## ahpC – alkyl hydroperoxide reductase subunit C in Enterococcus faecalis

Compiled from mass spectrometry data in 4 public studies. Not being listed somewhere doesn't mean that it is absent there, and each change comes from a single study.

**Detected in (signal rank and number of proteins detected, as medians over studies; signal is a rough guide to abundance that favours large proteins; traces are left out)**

• cultured cells: #200 of 1700 (3 studies, 42 to 620)

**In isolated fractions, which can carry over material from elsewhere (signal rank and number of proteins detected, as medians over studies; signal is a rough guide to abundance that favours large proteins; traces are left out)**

• cultured cells, soluble fraction: #110 of 1500 (1 study)

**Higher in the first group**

• Enterococcus faecalis OG1RF cultures in BHI broth; 4 h vs 1 h after dilution into fresh BHI: 1.9× (n=3)
• Enterococcus faecalis OG1RF cultures in BHI broth; 6 h vs 1 h after dilution into fresh BHI: 1.9× (n=3)